Proteome changes in human MDA-MB-231 breast cancer cells after 48 h of the ClpP agonist TR-57 [1-202 of 809]

TR-57 is a second-generation activator of ClpP, a protease in the mitochondrial matrix, related to the approved drug ONC201. Hyperactivated ClpP degrades many mitochondrial proteins, which impairs mitochondrial translation and respiration and can push cancer cells into growth arrest and senescence. Human MDA-MB-231 triple-negative breast cancer cells were treated with 150 nM TR-57 or 0.1% DMSO vehicle for 48 hours, and whole-cell lysates were compared.

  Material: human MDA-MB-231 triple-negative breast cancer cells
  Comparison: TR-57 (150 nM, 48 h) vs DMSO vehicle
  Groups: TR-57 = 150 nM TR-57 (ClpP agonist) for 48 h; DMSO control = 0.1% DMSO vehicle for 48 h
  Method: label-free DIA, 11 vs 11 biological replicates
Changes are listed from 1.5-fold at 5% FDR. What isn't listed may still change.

Of 5098 proteins compared, 171 were higher and 638 lower in “TR-57” than in “DMSO control”.

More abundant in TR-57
  RND3 (Rho-related GTP-binding protein RhoE) [11-fold, 11/11 agree]
  CDCA5 (Sororin) [9.9-fold, 10/10 agree]
  CKAP2 (Cytoskeleton-associated protein 2) [7.4-fold, 11/11 agree]
  NIBAN1 (Protein Niban 1) [5.2-fold, 11/11 agree]
  CTH (Cystathionine gamma-lyase) [4.9-fold, 11/11 agree]
  ATP5PF (ATP synthase peripheral stalk subunit F6, mitochondrial) [4.7-fold, 11/11 agree]
  GDF15 (Growth/differentiation factor 15) [4.3-fold, 11/11 agree]
  MMADHC (Cobalamin trafficking protein CblD) [4.2-fold, 11/11 agree]
  ABHD5 (1-acylglycerol-3-phosphate O-acyltransferase ABHD5) [4.2-fold, 11/11 agree]
  HMOX1 (Heme oxygenase 1) [4.1-fold, 11/11 agree]
  CCNB1 (G2/mitotic-specific cyclin-B1) [4.1-fold, 11/11 agree]
  STC2 (Stanniocalcin-2) [3.8-fold, 11/11 agree]
  PNPLA2 (Patatin-like phospholipase domain-containing protein 2) [3.7-fold, 11/11 agree]
  SLC38A9 (Neutral amino acid transporter 9) [3.4-fold, 10/10 agree]
  ASNS (Asparagine synthetase [glutamine-hydrolyzing]) [3.4-fold, 11/11 agree]
  MAFF (Transcription factor MafF) [3.3-fold, 11/11 agree]
  CKAP2L (Cytoskeleton-associated protein 2-like) [3.2-fold, 11/11 agree]
  SLC7A11 (Cystine/glutamate transporter) [3-fold, 11/11 agree]
  SPRY4 (Protein sprouty homolog 4) [3-fold, 11/11 agree]
  UNC5B (Netrin receptor UNC5B) [2.9-fold, 11/11 agree]
  SLC38A1 (Sodium-coupled neutral amino acid symporter 1) [2.9-fold, 11/11 agree]
  SLC25A33 (Solute carrier family 25 member 33) [2.9-fold, 11/11 agree]
  RRM2 (Ribonucleoside-diphosphate reductase subunit M2) [2.9-fold, 11/11 agree]
  SRXN1 (Sulfiredoxin-1) [2.9-fold, 11/11 agree]
  WARS1 (Tryptophan--tRNA ligase, cytoplasmic) [2.8-fold, 11/11 agree]
  THBD (Thrombomodulin) [2.8-fold, 11/11 agree]
  PSAT1 (Phosphoserine aminotransferase) [2.8-fold, 11/11 agree]
  AKR1C2 (Aldo-keto reductase family 1 member C2) [2.8-fold, 11/11 agree]
  TPX2 (Targeting protein for Xklp2) [2.8-fold, 11/11 agree]
  CCNA2 (Cyclin-A2) [2.7-fold, 11/11 agree]
  TACC3 (Transforming acidic coiled-coil-containing protein 3) [2.7-fold, 11/11 agree]
  TIMM17A (Mitochondrial import inner membrane translocase subunit Tim17-A) [2.7-fold, 11/11 agree]
  RBCK1 (RanBP-type and C3HC4-type zinc finger-containing protein 1) [2.7-fold, 11/11 agree]
  SLC25A32 (Solute carrier family 25 member 32) [2.7-fold, 11/11 agree]
  KIF2C (Kinesin-like protein KIF2C) [2.7-fold, 11/11 agree]
  SQSTM1 (Sequestosome-1) [2.6-fold, 11/11 agree]
  FAM83D (Protein FAM83D) [2.6-fold, 11/11 agree]
  MOCOS (Molybdenum cofactor sulfurase) [2.5-fold, 11/11 agree]
  PHGDH (D-3-phosphoglycerate dehydrogenase) [2.5-fold, 11/11 agree]
  AURKB (Aurora kinase B) [2.5-fold, 11/11 agree]
  AKR1C1 (Aldo-keto reductase family 1 member C1) [2.5-fold, 11/11 agree]
  SLC7A5 (Large neutral amino acids transporter small subunit 1) [2.4-fold, 11/11 agree]
  CHCHD2 (Coiled-coil-helix-coiled-coil-helix domain-containing protein 2) [2.4-fold, 11/11 agree]
  SLC3A2 (Amino acid transporter heavy chain SLC3A2) [2.4-fold, 11/11 agree]
  ABLIM3 (Actin-binding LIM protein 3) [2.4-fold, 11/11 agree]
  CBS (Cystathionine beta-synthase) [2.4-fold, 11/11 agree]
  ARHGEF2 (Rho guanine nucleotide exchange factor 2) [2.3-fold, 11/11 agree]
  KIFC1 (Kinesin-like protein KIFC1) [2.3-fold, 11/11 agree]
  IREB2 (Iron-responsive element-binding protein 2) [2.3-fold, 11/11 agree]
  ANLN (Anillin) [2.3-fold, 11/11 agree]
  TK1 (Thymidine kinase, cytosolic) [2.3-fold, 11/11 agree]
  KIF22 (Kinesin-like protein KIF22) [2.3-fold, 11/11 agree]
  EREG (Proepiregulin) [2.2-fold, 11/11 agree]
  UGDH (UDP-glucose 6-dehydrogenase) [2.2-fold, 11/11 agree]
  TOP2A (DNA topoisomerase 2-alpha) [2.2-fold, 11/11 agree]
  SH3KBP1 (SH3 domain-containing kinase-binding protein 1) [2.2-fold, 11/11 agree]
  KIF11 (Kinesin-like protein KIF11) [2.2-fold, 11/11 agree]
  CDC20 (Cell division cycle protein 20 homolog) [2.1-fold, 11/11 agree]
  GCLC (Glutamate--cysteine ligase catalytic subunit) [2.1-fold, 11/11 agree]
  ASS1 (Argininosuccinate synthase) [2.1-fold, 11/11 agree]
  SLC31A1 (High affinity copper uptake protein 1) [2.1-fold, 11/11 agree]
  TFRC (Transferrin receptor protein 1) [2.1-fold, 11/11 agree]
  LARP6 (La-related protein 6) [2.1-fold, 11/11 agree]
  FGF2 (Fibroblast growth factor 2) [2-fold, 11/11 agree]
  GTPBP2 (GTP-binding protein 2) [2-fold, 11/11 agree]
  AURKA (Aurora kinase A) [2-fold, 11/11 agree]
  TTF2 (Transcription termination factor 2) [2-fold, 11/11 agree]
  HMMR (Hyaluronan mediated motility receptor) [2-fold, 11/11 agree]
  SLC1A5 (Neutral amino acid transporter B(0)) [2-fold, 11/11 agree]
  FOSL1 (Fos-related antigen 1) [2-fold, 11/11 agree]
  TCEA1 (Transcription elongation factor A protein 1) [1.9-fold, 11/11 agree]
  CDK16 (Cyclin-dependent kinase 16) [1.9-fold, 11/11 agree]
  GCLM (Glutamate--cysteine ligase regulatory subunit) [1.9-fold, 11/11 agree]
  SLC7A1 (High affinity cationic amino acid transporter 1) [1.9-fold, 11/11 agree]
  ABCC3 (ATP-binding cassette sub-family C member 3) [1.9-fold, 11/11 agree]
  HAUS3 (HAUS augmin-like complex subunit 3) [1.9-fold, 6/7 agree]
  NFXL1 (NF-X1-type zinc finger protein NFXL1) [1.9-fold, 11/11 agree]
  GFPT1 (Glutamine--fructose-6-phosphate aminotransferase [isomerizing] 1) [1.9-fold, 11/11 agree]
  SLFN5 (Schlafen family member 5) [1.9-fold, 11/11 agree]
  C1orf122 (Uncharacterized protein C1orf122) [1.9-fold, 11/11 agree]
  PTX3 (Pentraxin-related protein PTX3) [1.9-fold, 10/11 agree]
  CDH13 (Cadherin-13) [1.9-fold, 11/11 agree]
  AMOTL2 (Angiomotin-like protein 2) [1.9-fold, 11/11 agree]
  CD274 (Programmed cell death 1 ligand 1) [1.9-fold, 11/11 agree]
  SLC12A6 (Solute carrier family 12 member 6) [1.9-fold, 11/11 agree]
  UPP1 (Uridine phosphorylase 1) [1.8-fold, 11/11 agree]
  SESN2 (Sestrin-2) [1.8-fold, 10/11 agree]
  NEDD4L (E3 ubiquitin-protein ligase NEDD4-like) [1.8-fold, 10/11 agree]
  DGCR8 (Microprocessor complex subunit DGCR8) [1.8-fold, 11/11 agree]
  SEC61G (Protein transport protein Sec61 subunit gamma) [1.8-fold, 11/11 agree]
  AKR1C3 (Aldo-keto reductase family 1 member C3) [1.8-fold, 11/11 agree]

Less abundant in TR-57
  NFU1 (NFU1 iron-sulfur cluster scaffold homolog, mitochondrial) [60-fold, 3/3 agree]
  TUFM (Elongation factor Tu, mitochondrial) [32-fold, 11/11 agree]
  TNFRSF1A (Tumor necrosis factor receptor superfamily member 1A) [28-fold, 9/9 agree]
  GRPEL1 (GrpE protein homolog 1, mitochondrial) [19-fold, 4/4 agree]
  VCAN (Versican core protein) [17-fold, 6/6 agree]
  MRPS12 (Small ribosomal subunit protein uS12m) [15-fold, 4/4 agree]
  MRPS16 (Small ribosomal subunit protein bS16m) [11-fold, 10/10 agree]
  NDUFAF2 (NADH dehydrogenase [ubiquinone] 1 alpha subcomplex assembly factor 2) [8.9-fold, 11/11 agree]
  NDUFAF3 (NADH dehydrogenase [ubiquinone] 1 alpha subcomplex assembly factor 3) [8.9-fold, 9/9 agree]
  TSFM (Elongation factor Ts, mitochondrial) [8.4-fold, 4/4 agree]
  LRIG1 (Leucine-rich repeats and immunoglobulin-like domains protein 1) [8-fold, 2/2 agree]
  NDUFS4 (NADH dehydrogenase [ubiquinone] iron-sulfur protein 4, mitochondrial) [7.4-fold, 10/10 agree]
  NDUFA7 (NADH dehydrogenase [ubiquinone] 1 alpha subcomplex subunit 7) [7.3-fold, 11/11 agree]
  ALDH5A1 (Succinate-semialdehyde dehydrogenase, mitochondrial) [7-fold, 6/6 agree]
  MRPS22 (Small ribosomal subunit protein mS22) [6.9-fold, 11/11 agree]
  MRPS34 (Small ribosomal subunit protein mS34) [6.8-fold, 11/11 agree]
  SNCA (Alpha-synuclein) [6.8-fold, 4/4 agree]
  MRPS17 (Small ribosomal subunit protein uS17m) [6.6-fold, 11/11 agree]
  SCD (Stearoyl-CoA desaturase) [6.6-fold, 11/11 agree]
  TFAM (Transcription factor A, mitochondrial) [6.6-fold, 11/11 agree]
  ACO2 (Aconitate hydratase, mitochondrial) [6.6-fold, 11/11 agree]
  FN1 (Fibronectin) [6.3-fold, 11/11 agree]
  PITRM1 (Presequence protease, mitochondrial) [6.3-fold, 11/11 agree]
  IVD (Isovaleryl-CoA dehydrogenase, mitochondrial) [6.2-fold, 11/11 agree]
  HMGCS1 (Hydroxymethylglutaryl-CoA synthase, cytoplasmic) [6.2-fold, 11/11 agree]
  MRPS7 (Small ribosomal subunit protein uS7m) [6.2-fold, 11/11 agree]
  NDUFS7 (NADH dehydrogenase [ubiquinone] iron-sulfur protein 7, mitochondrial) [6.2-fold, 11/11 agree]
  JPT1 (Jupiter microtubule associated homolog 1) [6.1-fold, 11/11 agree]
  MRPS26 (Small ribosomal subunit protein mS26) [6.1-fold, 10/10 agree]
  PMPCB (Mitochondrial-processing peptidase subunit beta) [6.1-fold, 11/11 agree]
  NLRX1 (NLR family member X1) [6-fold, 10/10 agree]
  MRPS28 (Small ribosomal subunit protein bS1m) [5.7-fold, 10/10 agree]
  NDUFS3 (NADH dehydrogenase [ubiquinone] iron-sulfur protein 3, mitochondrial) [5.6-fold, 11/11 agree]
  MRPS18A (Large ribosomal subunit protein mL66) [5.5-fold, 11/11 agree]
  NDUFS2 (NADH dehydrogenase [ubiquinone] iron-sulfur protein 2, mitochondrial) [5.5-fold, 11/11 agree]
  JPT2 (Jupiter microtubule associated homolog 2) [5.4-fold, 11/11 agree]
  MRPS2 (Small ribosomal subunit protein uS2m) [5.4-fold, 11/11 agree]
  NDUFA6 (NADH dehydrogenase [ubiquinone] 1 alpha subcomplex subunit 6) [5.3-fold, 5/5 agree]
  AARS2 (Alanine--tRNA ligase, mitochondrial) [5.3-fold, 9/9 agree]
  NDUFS6 (NADH dehydrogenase [ubiquinone] iron-sulfur protein 6, mitochondrial) [5.3-fold, 11/11 agree]
  MRPS21 (Small ribosomal subunit protein bS21m) [5.3-fold, 9/9 agree]
  PTCD3 (Small ribosomal subunit protein mS39) [5.2-fold, 11/11 agree]
  MRM1 (rRNA methyltransferase 1, mitochondrial) [5.2-fold, 9/9 agree]
  SPARC (SPARC) [5.2-fold, 11/11 agree]
  MMAB (Corrinoid adenosyltransferase MMAB) [5.2-fold, 11/11 agree]
  FTL (Ferritin light chain) [5.1-fold, 4/4 agree]
  COL1A1 (Collagen alpha-1(I) chain) [5-fold, 11/11 agree]
  PYCR1 (Pyrroline-5-carboxylate reductase 1, mitochondrial) [5-fold, 11/11 agree]
  COA7 (Cytochrome c oxidase assembly factor 7) [5-fold, 9/9 agree]
  DAP3 (Small ribosomal subunit protein mS29) [5-fold, 7/7 agree]
  MRPL11 (Large ribosomal subunit protein uL11m) [5-fold, 11/11 agree]
  MRPS23 (Small ribosomal subunit protein mS23) [5-fold, 11/11 agree]
  HADHB (Trifunctional enzyme subunit beta, mitochondrial) [4.9-fold, 11/11 agree]
  NDUFS1 (NADH-ubiquinone oxidoreductase 75 kDa subunit, mitochondrial) [4.8-fold, 11/11 agree]
  POLRMT (DNA-directed RNA polymerase, mitochondrial) [4.8-fold, 9/9 agree]
  ARRB1 (Beta-arrestin-1) [4.8-fold, 6/6 agree]
  PNPT1 (Polyribonucleotide nucleotidyltransferase 1, mitochondrial) [4.7-fold, 11/11 agree]
  LETM1 (Mitochondrial proton/calcium exchanger protein) [4.7-fold, 11/11 agree]
  ETFA (Electron transfer flavoprotein subunit alpha, mitochondrial) [4.7-fold, 11/11 agree]
  MRPL41 (Large ribosomal subunit protein mL41) [4.6-fold, 11/11 agree]
  NDUFB8 (NADH dehydrogenase [ubiquinone] 1 beta subcomplex subunit 8, mitochondrial) [4.6-fold, 6/6 agree]
  KGD4 (Alpha-ketoglutarate dehydrogenase component 4) [4.6-fold, 10/10 agree]
  MRPL49 (Large ribosomal subunit protein mL49) [4.5-fold, 10/10 agree]
  MRPL58 (Large ribosomal subunit protein mL62) [4.5-fold, 11/11 agree]
  MSMO1 (Methylsterol monooxygenase 1) [4.5-fold, 11/11 agree]
  OXA1L (Mitochondrial inner membrane protein OXA1L) [4.4-fold, 10/10 agree]
  PMPCA (Mitochondrial-processing peptidase subunit alpha) [4.4-fold, 11/11 agree]
  NDUFA9 (NADH dehydrogenase [ubiquinone] 1 alpha subcomplex subunit 9, mitochondrial) [4.4-fold, 11/11 agree]
  SUCLA2 (Succinate--CoA ligase [ADP-forming] subunit beta, mitochondrial) [4.4-fold, 11/11 agree]
  MRPL53 (Large ribosomal subunit protein mL53) [4.4-fold, 11/11 agree]
  MRPL47 (Large ribosomal subunit protein uL29m) [4.4-fold, 11/11 agree]
  ME2 (NAD-dependent malic enzyme, mitochondrial) [4.4-fold, 11/11 agree]
  TP63 (Tumor protein 63) [4.3-fold, 11/11 agree]
  MRPL48 (Large ribosomal subunit protein mL48) [4.3-fold, 11/11 agree]
  SDHA (Succinate dehydrogenase [ubiquinone] flavoprotein subunit, mitochondrial) [4.3-fold, 11/11 agree]
  PPOX (Protoporphyrinogen oxidase) [4.3-fold, 2/2 agree]
  MRPL16 (Large ribosomal subunit protein uL16m) [4.3-fold, 8/8 agree]
  MT-ND5 (NADH-ubiquinone oxidoreductase chain 5) [4.3-fold, 4/4 agree]
  NME6 (Nucleoside diphosphate kinase 6) [4.3-fold, 3/3 agree]
  ALDH6A1 (Methylmalonate-semialdehyde/malonate-semialdehyde dehydrogenase [acylating], mitochondrial) [4.2-fold, 3/3 agree]
  HIBCH (3-hydroxyisobutyryl-CoA hydrolase, mitochondrial) [4.2-fold, 11/11 agree]
  NDUFA13 (NADH dehydrogenase [ubiquinone] 1 alpha subcomplex subunit 13) [4.2-fold, 11/11 agree]
  MRPL38 (Large ribosomal subunit protein mL38) [4.2-fold, 11/11 agree]
  MRPL17 (Large ribosomal subunit protein bL17m) [4.2-fold, 11/11 agree]
  ACADM (Medium-chain specific acyl-CoA dehydrogenase, mitochondrial) [4.2-fold, 11/11 agree]
  NT5DC2 (5'-nucleotidase domain-containing protein 2) [4.2-fold, 11/11 agree]
  NIPSNAP1 (Protein NipSnap homolog 1) [4.1-fold, 11/11 agree]
  MRPL24 (Large ribosomal subunit protein uL24m) [4.1-fold, 11/11 agree]
  DLD (Dihydrolipoyl dehydrogenase, mitochondrial) [4.1-fold, 11/11 agree]
  HIBADH (3-hydroxyisobutyrate dehydrogenase, mitochondrial) [4.1-fold, 11/11 agree]
  MRPS35 (Small ribosomal subunit protein mS35) [4.1-fold, 11/11 agree]

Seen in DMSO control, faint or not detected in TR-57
  GFM2 (Ribosome-releasing factor 2, mitochondrial) [11/11 replicates]
  FAM168A (Protein FAM168A) [10/11 replicates]
  ERAL1 (GTPase Era, mitochondrial) [11/11 replicates]
  SNAP29 (Synaptosomal-associated protein 29) [11/11 replicates]
  LYRM2 (LYR motif-containing protein 2) [11/11 replicates]
  LYRM7 (Complex III assembly factor LYRM7) [11/11 replicates]
  ETFDH (Electron transfer flavoprotein-ubiquinone oxidoreductase, mitochondrial) [11/11 replicates]
  ENDOG (Endonuclease G, mitochondrial) [11/11 replicates]
  PTCD2 (Pentatricopeptide repeat-containing protein 2, mitochondrial) [10/11 replicates]
  MRPL35 (Large ribosomal subunit protein bL35m) [9/11 replicates]
  FASTKD5 (FAST kinase domain-containing protein 5, mitochondrial) [11/11 replicates]
  NDUFAF7 (Protein arginine methyltransferase NDUFAF7, mitochondrial) [11/11 replicates]
  SUOX (Sulfite oxidase, mitochondrial) [11/11 replicates]
  ISCA1 (Iron-sulfur cluster assembly 1 homolog, mitochondrial) [11/11 replicates]
  TXN2 (Thioredoxin, mitochondrial) [9/11 replicates]
  DDX28 (Probable ATP-dependent RNA helicase DDX28) [11/11 replicates]
  COQ8B (Atypical kinase COQ8B, mitochondrial) [11/11 replicates]
  VARS2 (Valine--tRNA ligase, mitochondrial) [11/11 replicates]
  METTL15 (12S rRNA N(4)-cytidine methyltransferase METTL15) [11/11 replicates]
  PTCD1 (Pentatricopeptide repeat-containing protein 1, mitochondrial) [11/11 replicates]

Many mitochondrial proteins fall, including mitochondrial ribosome subunits, the translation factors TUFM and TSFM, TFAM, complex I subunits and assembly factors, and ACO2, consistent with ClpP-driven degradation in the matrix. Among the increases are integrated stress response targets such as ASNS, PSAT1, CTH, SLC7A11 and WARS1, the NRF2 target SRXN1, the stress and senescence marker GDF15, and mitotic regulators such as CCNB1, CDCA5 and TPX2. The latter may partly reflect a shift in cell-cycle distribution of the arrested cells rather than altered expression per cell.